# tRNA (adenine(58)-N(1))-methyltransferase catalytic subunit TRMT61A (Trmt61a), Mus musculus [Q80XC2]

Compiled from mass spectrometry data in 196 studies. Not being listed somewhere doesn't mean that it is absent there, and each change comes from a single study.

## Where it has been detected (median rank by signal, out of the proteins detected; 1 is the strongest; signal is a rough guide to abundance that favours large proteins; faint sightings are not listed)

* muscle stem cells | no. 1500 of 6900 (1 study)
* small cell lung cancer cells | no. 1400 of 5700 (1 study)
* mIMCD-3 cells | no. 1500 of 4700 (1 study)
* bone marrow inflammatory monocytes | no. 1900 of 6700 (1 study)
* BV-2 cells | no. 1900 of 6100 (4 studies, 1500 to 2400)
* preCFU-E bone marrow progenitors | no. 1700 of 4400 (1 study)
* Pfa1 cells | no. 1700 of 4100 (1 study)
* CD8+ T cells | no. 2200 of 6700 (10 studies, middle half 2000 to 2600)
* intestinal epithelial cells | no. 2300 of 7300 (1 study)
* lung adenocarcinoma cells | no. 2100 of 5500 (1 study)
* spleen T cells | no. 1600 of 3300 (1 study)
* spinal cord macrophages | no. 2800 of 8400 (1 study)
* activated B cells | no. 2900 of 7800 (2 studies, 2700 to 3000)
* preMegE bone marrow progenitors | no. 2100 of 4200 (1 study)
* Ba/F3 cells | no. 2300 of 4900 (3 studies, 1600 to 2600)
* IMG microglial cells | no. 2900 of 7700 (2 studies, 2600 to 3100)
* blood progenitor cells | no. 3000 of 8300 (1 study)
* iKras PDAC cells | no. 2400 of 5100 (1 study)
* immortalized macrophages | no. 2300 of 4900 (1 study)
* activated CD4+ T cells | no. 2300 of 4600 (2 studies, 2100 to 2500)
* fetal liver HSPCs | no. 2100 of 3800 (1 study)
* cancer-associated fibroblasts | no. 2600 of 5500 (1 study)
* Th2 cells | no. 3000 of 7100 (1 study)
* CD4+ T cells | no. 2900 of 6600 (6 studies, 1800 to 4900)
* Paneth cells | no. 2400 of 4600 (1 study)
* spinal cord stem cell cultures | no. 3200 of 7700 (1 study)
* immortalized bone marrow-derived macrophages | no. 2600 of 5100 (3 studies, 930 to 2900)
* colon epithelial cells | no. 2500 of 4700 (1 study)
* naive CD4+ T cells | no. 2300 of 3800 (1 study)
* LM3 cells | no. 2800 of 5800 (1 study)
* AML cells | no. 2800 of 5600 (1 study)
* BMA3.1A7 cells | no. 2800 of 5500 (1 study)
* Paneth cells (Mus musculus with Salmonella enterica) | no. 2500 of 4600 (1 study)
* primary myoblasts | no. 2900 of 6000 (1 study)
* pancreatic islets | no. 3200 of 7200 (4 studies, 2700 to 4500)
* Neuro-2a cells | no. 3200 of 7200 (2 studies, 1800 to 4600)
* embryonic stem cells | no. 2700 of 5200 (15 studies, middle half 1900 to 3100)
* retinal progenitor cells | no. 2600 of 4700 (1 study)
* microglia | no. 3000 of 6300 (7 studies, 1300 to 3400)
* head | no. 2900 of 5800 (1 study)
* lung | no. 3300 of 7100 (2 studies, 2400 to 4200)
* colon (Mus musculus with Citrobacter rodentium) | no. 2700 of 4700 (1 study)
* hematopoietic progenitor cells | no. 3200 of 6600 (1 study)
* pluripotent stem cells | no. 3300 of 7000 (1 study)
* MutuDC cells | no. 3200 of 6400 (1 study)
* spleen B cells | no. 3100 of 5900 (2 studies, 2800 to 3300)
* large intestine | no. 3400 of 7300 (1 study)
* AML12 cells | no. 2600 of 4100 (3 studies, 1300 to 3100)
* T cells | no. 3200 of 6100 (3 studies, 2500 to 4100)
* embryonic fibroblasts | no. 3300 of 6500 (14 studies, middle half 2500 to 4100)
* spleen | no. 3700 of 8300 (5 studies, 3400 to 5500)
* CGR8 cells | no. 3200 of 6000 (1 study)
* naive CD8+ T cells | no. 2700 of 4300 (1 study)
* spermatocytes | no. 3400 of 7000 (1 study)
* cerebellum | no. 3400 of 6800 (2 studies, 3300 to 3500)
* C2C12 myotubes | no. 3000 of 5300 (2 studies, 1900 to 4100)
* CLU177 cells | no. 2700 of 4100 (1 study)
* N9 microglia | no. 3300 of 6300 (1 study)
* bone marrow pro/pre-B cells | no. 2700 of 4200 (1 study)
* cytotoxic T cells | no. 3400 of 6600 (5 studies, 2800 to 4100)
* blastocyst | no. 2800 of 4400 (3 studies, 1800 to 3300)
* small intestine | no. 3600 of 6900 (1 study)
* kidney medullary cells | no. 2800 of 4200 (1 study)
* stomach | no. 3700 of 7400 (2 studies, 2900 to 4500)
* embryo | no. 3300 of 5700 (1 study)
* neuroblastoma tumor | no. 3900 of 8200 (2 studies, 2300 to 5600)
* spermatogonia | no. 3700 of 7300 (1 study)
* RAW264.7 cells | no. 3200 of 5300 (3 studies, 3200 to 3300)
* gastruloids | no. 3100 of 5000 (1 study)
* anterior presomitic mesoderm | no. 3800 of 7500 (1 study)
* kidney | no. 3600 of 6600 (4 studies, 420 to 4400)
* somites | no. 3800 of 7500 (1 study)
* paw skin | no. 3700 of 6900 (2 studies, 2900 to 4500)
* Hoxb8 progenitor cells | no. 3100 of 4800 (1 study)
* marginal zone B cells | no. 3200 of 4900 (1 study)
* splenic marginal zone B cells | no. 3200 of 4900 (1 study)
* ovary | no. 3800 of 6900 (2 studies, 3700 to 3800)
* B16-F10 cells | no. 3900 of 7400 (1 study)
* NSC-34 cells | no. 3600 of 6300 (1 study)
* pancreas | no. 4100 of 7900 (1 study)
* B cells | no. 3900 of 6800 (2 studies, 3400 to 4300)
* Hepa 1-6 cells | no. 4200 of 7800 (1 study)
* retina | no. 4100 of 7300 (1 study)
* intestinal organoids | no. 3500 of 5300 (2 studies, 3000 to 4000)
* posterior presomitic mesoderm | no. 4100 of 7400 (1 study)
* pericytes | no. 3400 of 5000 (1 study)
* embryonic cerebral cortex | no. 3800 of 6200 (2 studies, 3200 to 4400)
* colon | no. 4800 of 9400 (2 studies, 4000 to 5500)
* liver | no. 4300 of 7200 (12 studies, middle half 3200 to 5600)
* ML-1 cells | no. 4300 of 7000 (1 study)
* J774A.1 cells | no. 4000 of 5900 (1 study)
* peritoneal macrophages | no. 4300 of 6800 (1 study)
* brain | no. 4500 of 7400 (3 studies, 4300 to 5600)
* round spermatids | no. 4400 of 7000 (1 study)
* gonadal adipose tissue | no. 4300 of 6400 (1 study)
* NIH-3T3 cells | no. 4400 of 6800 (3 studies, 1600 to 4600)
* bone marrow-derived macrophages | no. 4300 of 6300 (3 studies, 3900 to 5500)
* hippocampus | no. 4600 of 6900 (2 studies, 4100 to 5000)
* cerebral cortex | no. 4600 of 6800 (3 studies, 4300 to 4800)
* pancreatic cancer cells | no. 4700 of 7100 (1 study)
* cultured microglia | no. 4700 of 7000 (1 study)
* bone marrow | no. 4900 of 7600 (2 studies, 3500 to 6300)
* testis | no. 5400 of 8600 (3 studies, 4900 to 6000)
* MIN6 cells | no. 5300 of 8300 (1 study)
* thymus | no. 5400 of 8000 (1 study)
* primary neurons | no. 5800 of 9200 (1 study)
* gonadal white adipocytes | no. 5300 of 7600 (1 study)

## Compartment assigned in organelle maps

* cytoplasm (UniProt gives nucleus) | liver

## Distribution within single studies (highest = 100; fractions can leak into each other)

* microglia 100, BV-2 cells 75, cultured microglia 8
* fractions of neural stem cells: cytosol 100, whole 49, nucleus 19
* cerebellum 100, hippocampus 71, olfactory bulb 63, septum 56, down to tectum 41

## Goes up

* primary B cells from mouse lymph nodes, activated in culture; LPS + IL-4 stimulation vs naive: 2× (n=3)
* CD19+ B cells sorted from lymph nodes of adult C57BL/6 mice; LPS and IL-4 (24 h) vs naive: 1.6× (n=3)
* B cells purified from lymph nodes of adult C57BL/6 mice; anti-IgM + anti-CD40 + IL-4 (40 h) vs naive: 1.6× (n=3)
* B cells purified from lymph nodes of adult C57BL/6 mice; anti-IgM + IL-4 (40 h) vs naive: 1.6× (n=3)
* blastocysts from C57BL/6J female x PWK/PhJ male mice, cultured in vitro from 8-cell embryos vs full-grown oocytes of C57BL/6J female mice; blastocyst vs full-grown oocyte: quantified only in Blastocyst (n=2)
* primary CD4+ T cells from mice transduced with an empty vector; CD3/CD28 activation for 48 h vs non-stimulated, empty vector: 1.5× (n=4)
* ileum of mice; treated vs untreated: 1.7× (n=8)
* kidney of male mice; ischemia-reperfusion injury vs sham, both on control diet: 1.6× (n=3)
* liver of male C57BL/6 mice; CCl4 vs olive oil control: 1.4× (n=3)
* liver of mice; liver-specific Lonp1 knockout vs wild type: 1.9× (n=3)
* allograft tumors of mouse melanoma cells grown in C57BL/6 mice; Ndufs4 knockout vs non-targeting control: 1.4× (n=4)
* naive CD4+ T cells purified from spleens of mice; 24 h activation with anti-CD3/CD28 vs resting, young mice: 2× (n=3)
* cultured NG2-positive pericytes from mouse skin; siRNA knockdown vs negative control siRNA: 2.4× (n=3)

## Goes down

* mouse embryonic fibroblasts and early iPSC colonies during reprogramming with Yamanaka factors; CYLD-deficient vs wild-type, day 4 of reprogramming: 1.8× (n=3)
* mouse E14Tg2a embryonic stem cells; serum/LIF steady state vs 2iL ground state: 1.9× (n=3)
* mouse E14Tg2a embryonic stem cells; 2iL to serum/LIF for 7 days vs 2iL: 2.2× (n=3)
* liver of male C57BL/6 mice; NPLC0393 vs no NPLC0393, both with CCl4: 1.5× (n=3)
* quiescent primary lung fibroblasts from mice, grown to confluence in culture; 450 mOsm/l medium vs 350 mOsm/l control, both at 37 °C: 1.4× (n=2)

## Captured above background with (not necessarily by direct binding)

* nucleic acid affinity pull-downs from lysates of mouse RAW 264.7 macrophages; double-stranded ISD vs single-stranded ISD DNA: 34× (n=4)

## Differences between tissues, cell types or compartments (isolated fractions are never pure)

* Mus musculus; cerebellum vs frontal cortex: 1.9× higher (n=8)
* mouse neural stem cells; nucleus vs whole cell input: 2.2× lower (n=4)
* mouse neural stem cells; nucleus vs cytosol: 4.4× lower (n=4)
* Mus musculus T-cell blasts; exosomes vs parental cell lysate: 3.5× higher (n=3)

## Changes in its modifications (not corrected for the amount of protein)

* S46 phosphorylation (Q80XC2): quiescent primary lung fibroblasts from mice, grown to confluence in culture; 32 °C vs 37 °C, both in 350 mOsm/l medium: 1.6× higher (n=2)